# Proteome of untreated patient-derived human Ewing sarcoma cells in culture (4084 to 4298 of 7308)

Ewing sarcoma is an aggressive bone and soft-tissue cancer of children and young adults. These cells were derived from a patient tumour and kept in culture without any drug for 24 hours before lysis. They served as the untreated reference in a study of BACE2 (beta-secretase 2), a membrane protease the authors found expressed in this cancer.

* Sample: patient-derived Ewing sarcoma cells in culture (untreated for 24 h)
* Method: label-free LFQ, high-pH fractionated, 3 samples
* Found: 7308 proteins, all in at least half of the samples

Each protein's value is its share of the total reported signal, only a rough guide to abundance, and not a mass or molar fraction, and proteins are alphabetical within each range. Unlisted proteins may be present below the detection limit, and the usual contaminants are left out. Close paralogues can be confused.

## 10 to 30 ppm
* AATF Protein AATF
* ABHD11 sn-1-specific diacylglycerol lipase ABHD11
* ABHD17A Alpha/beta hydrolase domain-containing protein 17A
* ABHD17B Alpha/beta hydrolase domain-containing protein 17B
* ACACB Acetyl-CoA carboxylase 2
* ACADM Medium-chain specific acyl-CoA dehydrogenase, mitochondrial
* ACSS1 Acetyl-coenzyme A synthetase 2-like, mitochondrial
* ADIPOR1 Adiponectin receptor protein 1
* ANKS1A Ankyrin repeat and SAM domain-containing protein 1A
* AP1S1 AP-1 complex subunit sigma-1A
* ARMCX3 Armadillo repeat-containing X-linked protein 3
* ARPC5L Actin-related protein 2/3 complex subunit 5-like protein
* ATF7IP Activating transcription factor 7-interacting protein 1
* ATP2B4 Plasma membrane calcium-transporting ATPase 4
* BABAM2 BRISC and BRCA1-A complex member 2
* BACC1 BPTF-associated chromatin complex component 1
* BCAP29 B-cell receptor-associated protein 29
* BCKDHB 2-oxoisovalerate dehydrogenase subunit beta, mitochondrial
* BECN1 Beclin-1
* BRD7 Bromodomain-containing protein 7
* C1orf52 UPF0690 protein C1orf52
* C8orf82 UPF0598 protein C8orf82
* CAPN15 Calpain-15
* CASP2 Caspase-2
* CASP8 Caspase-8
* CD276 CD276 antigen
* CDC42SE2 CDC42 small effector protein 2
* CDK16 Cyclin-dependent kinase 16
* CDK7 Cyclin-dependent kinase 7
* CDKAL1 Threonylcarbamoyladenosine tRNA methylthiotransferase
* CENPB Major centromere autoantigen B
* CEP55 Centrosomal protein of 55 kDa
* CERK Ceramide kinase
* CETN3 Centrin-3
* CHMP6 Charged multivesicular body protein 6
* CIAO2A Cytosolic iron-sulfur assembly component 2A
* CIC Protein capicua homolog
* CLN3 Battenin
* CMSS1 Protein CMSS1
* COMMD1 COMM domain-containing protein 1
* COMMD6 COMM domain-containing protein 6
* COX20 Cytochrome c oxidase assembly protein COX20, mitochondrial
* CPS1 Carbamoyl-phosphate synthase [ammonia], mitochondrial
* CTDSPL2 CTD small phosphatase-like protein 2
* CYP20A1 Cytochrome P450 20A1
* DAAM1 Disheveled-associated activator of morphogenesis 1
* DCHS1 Protocadherin-16
* DDX51 ATP-dependent RNA helicase DDX51
* DDX52 Probable ATP-dependent RNA helicase DDX52
* DDX55 ATP-dependent RNA helicase DDX55
* DIAPH2 Protein diaphanous homolog 2
* DLGAP4 Disks large-associated protein 4
* DNAJC17 DnaJ homolog subfamily C member 17
* DTX3L E3 ubiquitin-protein ligase DTX3L
* DUSP12 Dual specificity protein phosphatase 12
* DYRK1A Dual specificity tyrosine-phosphorylation-regulated kinase 1A
* EFCAB14 EF-hand calcium-binding domain-containing protein 14
* EFHD2 EF-hand domain-containing protein D2
* ELP4 Elongator complex protein 4
* EP300 Histone acetyltransferase p300
* ERCC6L DNA excision repair protein ERCC-6-like
* EXOSC8 Exosome complex component RRP43
* GCLC Glutamate--cysteine ligase catalytic subunit
* GPR39 G-protein coupled receptor 39
* GTF2A1 Transcription initiation factor IIA subunit 1
* GTF2H1 General transcription factor IIH subunit 1
* H2BC4/H2BC15/H2BC9/… Histone H2B type 1-C/E/F/G/I
* HAUS5 HAUS augmin-like complex subunit 5
* HAX1 HCLS1-associated protein X-1
* HDDC2 5'-deoxynucleotidase HDDC2
* HINT3 Adenosine 5'-monophosphoramidase HINT3
* HJURP Holliday junction recognition protein
* HOOK3 Protein Hook homolog 3
* HSD17B8 (3R)-3-hydroxyacyl-CoA dehydrogenase
* IFIT1 Antiviral innate immune response effector IFIT1
* IL1RAP Interleukin-1 receptor accessory protein
* IL2RG Cytokine receptor common subunit gamma
* INTS9 Integrator complex subunit 9
* IRAK4 Interleukin-1 receptor-associated kinase 4
* IRF2BP2 Interferon regulatory factor 2-binding protein 2
* JAKMIP2 Janus kinase and microtubule-interacting protein 2
* KCNH7 Voltage-gated inwardly rectifying potassium channel KCNH7
* KIF7 Kinesin-like protein KIF7
* KYAT1 Kynurenine--oxoglutarate transaminase 1
* L3MBTL3 Lethal(3)malignant brain tumor-like protein 3
* LAMB2 Laminin subunit beta-2
* LAMC1 Laminin subunit gamma-1
* LIMS1 LIM and senescent cell antigen-like-containing domain protein 1
* LNPK Endoplasmic reticulum junction formation protein lunapark
* LSM14B Protein LSM14 homolog B
* LUC7L Putative RNA-binding protein Luc7-like 1
* MAEA E3 ubiquitin-protein transferase MAEA
* MALT1 Mucosa-associated lymphoid tissue lymphoma translocation protein 1
* MAN2A2 Alpha-mannosidase 2x
* MAP3K5 Mitogen-activated protein kinase kinase kinase 5
* MAX Protein max
* MCEE Methylmalonyl-CoA epimerase, mitochondrial
* MCRIP1 Mapk-regulated corepressor-interacting protein 1
* MED24 Mediator of RNA polymerase II transcription subunit 24
* MED9 Mediator of RNA polymerase II transcription subunit 9
* METTL2A tRNA N(3)-cytidine methyltransferase METTL2A
* MIA2 Melanoma inhibitory activity protein 2
* MICOS13 MICOS complex subunit MIC13
* MIF4GD MIF4G domain-containing protein
* MIOS GATOR2 complex protein MIOS
* MLYCD Malonyl-CoA decarboxylase, mitochondrial
* MRPL23 Large ribosomal subunit protein uL23m
* MRPL49 Large ribosomal subunit protein mL49
* MRPL55 Large ribosomal subunit protein mL55
* MRPL58 Large ribosomal subunit protein mL62
* MTMR9 Myotubularin-related protein 9
* MYCBP c-Myc-binding protein
* NDUFB1 NADH dehydrogenase [ubiquinone] 1 beta subcomplex subunit 1
* NECTIN3 Nectin-3
* NMRAL1 NmrA-like family domain-containing protein 1
* NOC3L Nucleolar complex protein 3 homolog
* NPDC1 Neural proliferation differentiation and control protein 1
* NSA2 Ribosome biogenesis protein NSA2 homolog
* NSMAF Protein FAN
* NSRP1 Nuclear speckle splicing regulatory protein 1
* NSUN4 5-cytosine rRNA methyltransferase NSUN4
* NT5DC2 5'-nucleotidase domain-containing protein 2
* NUBP1 Cytosolic Fe-S cluster assembly factor NUBP1
* NUDT2 Bis(5'-nucleosyl)-tetraphosphatase [asymmetrical]
* OARD1 ADP-ribose glycohydrolase OARD1
* OSTC Oligosaccharyltransferase complex subunit OSTC
* PAAF1 Proteasomal ATPase-associated factor 1
* PAK1IP1 p21-activated protein kinase-interacting protein 1
* PCDHA11 Protocadherin alpha-11
* PCID2 PCI domain-containing protein 2
* PDK3 [Pyruvate dehydrogenase (acetyl-transferring)] kinase isozyme 3, mitochondrial
* PEX5 Peroxisomal targeting signal 1 receptor
* PHAF1 Phagosome assembly factor 1
* PJA2 E3 ubiquitin-protein ligase Praja-2
* PLD1 Phospholipase D1
* PLXNA1 Plexin-A1
* PNPLA6 Patatin-like phospholipase domain-containing protein 6
* POLA2 DNA polymerase alpha subunit B
* POLR3E DNA-directed RNA polymerase III subunit RPC5
* PPP2R5C Serine/threonine-protein phosphatase 2A 56 kDa regulatory subunit gamma isoform
* PREB Guanine nucleotide-exchange factor SEC12
* PSD3 Pleckstrin and Sec7 domain containing 3
* PTAR1 Protein prenyltransferase alpha subunit repeat-containing protein 1
* PTPN9 Protein-tyrosine-phosphatase
* RABGAP1L Rab GTPase-activating protein 1-like
* RABGEF1 Rab5 GDP/GTP exchange factor
* RAP1GAP Rap1 GTPase-activating protein 1
* RAP2A Ras-related protein Rap-2a
* RASAL2 Ras GTPase-activating protein nGAP
* RBL2 Retinoblastoma-like protein 2
* REEP1 Receptor expression-enhancing protein 1
* RERE Arginine-glutamic acid dipeptide repeats protein
* RETREG3 Reticulophagy regulator 3
* RETSAT All-trans-retinol 13,14-reductase
* RIOX2 Ribosomal oxygenase 2
* RNASEH2C Ribonuclease H2 subunit C
* RNF2 E3 ubiquitin-protein ligase RING2
* RPS6KA5 Ribosomal protein S6 kinase alpha-5
* RTL8C/RTL8B Retrotransposon Gag-like protein 8C
* SCO1 Protein SCO1 homolog, mitochondrial
* SCO2 Protein SCO2 homolog, mitochondrial
* SCPEP1 Retinoid-inducible serine carboxypeptidase
* SDF2L1 Stromal cell-derived factor 2-like protein 1
* SGSH N-sulphoglucosamine sulphohydrolase
* SH3GLB2 Endophilin-B2
* SHKBP1 SH3KBP1-binding protein 1
* SKA2 Spindle and kinetochore-associated protein 2
* SLC24A3 Sodium/potassium/calcium exchanger 3
* SLC25A4 ADP/ATP translocase 1
* SLC38A9 Neutral amino acid transporter 9
* SLC9A1 Sodium/hydrogen exchanger 1
* SMAD3 Mothers against decapentaplegic homolog 3
* SMAP1 Stromal membrane-associated protein 1
* SMARCA2 SWI/SNF-related matrix-associated actin-dependent regulator of chromatin subfamily A member 2
* SMARCAL1 SWI/SNF-related matrix-associated actin-dependent regulator of chromatin subfamily A-like protein 1
* SMPD1 Sphingomyelin phosphodiesterase
* SMYD3 Histone-lysine N-methyltransferase SMYD3
* SMYD5 Protein-lysine N-trimethyltransferase SMYD5
* SNTB2 Beta-2-syntrophin
* SNUPN Snurportin-1
* SNX15 Sorting nexin-15
* SNX4 Sorting nexin-4
* SP3 Transcription factor Sp3
* SPAG7 Sperm-associated antigen 7
* SPECC1 Cytospin-B
* SPNS1 Protein spinster homolog 1
* SRR Serine racemase
* SS18 Protein SSXT
* STC1 Stanniocalcin-1
* STK4 Serine/threonine-protein kinase 4
* TAF9 Transcription initiation factor TFIID subunit 9
* TFIP11 Tuftelin-interacting protein 11
* TGFBRAP1 Transforming growth factor-beta receptor-associated protein 1
* THADA tRNA (32-2'-O)-methyltransferase regulator THADA
* TMED1 Transmembrane emp24 domain-containing protein 1
* TMEM126A Transmembrane protein 126A
* TMEM181 Transmembrane protein 181
* TMEM79 Transmembrane protein 79
* TMX2 Thioredoxin-related transmembrane protein 2
* TRAPPC6B Trafficking protein particle complex subunit 6B
* TRAPPC9 Trafficking protein particle complex subunit 9
* TRIM33 E3 ubiquitin-protein ligase TRIM33
* TRMT11 tRNA (guanine(10)-N(2))-methyltransferase TRMT11
* TTC4 Tetratricopeptide repeat protein 4
* TTI2 TELO2-interacting protein 2
* UNC5B Netrin receptor UNC5B
* USP19 Ubiquitin carboxyl-terminal hydrolase 19
* WASF1 Actin-binding protein WASF1
* WRN Bifunctional 3'-5' exonuclease/ATP-dependent helicase WRN
* XRCC4 DNA repair protein XRCC4
* YEATS4 YEATS domain-containing protein 4
* ZC3H7A Zinc finger CCCH domain-containing protein 7A
* ZDHHC13 Palmitoyltransferase ZDHHC13
* ZDHHC17 Palmitoyltransferase ZDHHC17
* ZYG11B Protein zyg-11 homolog B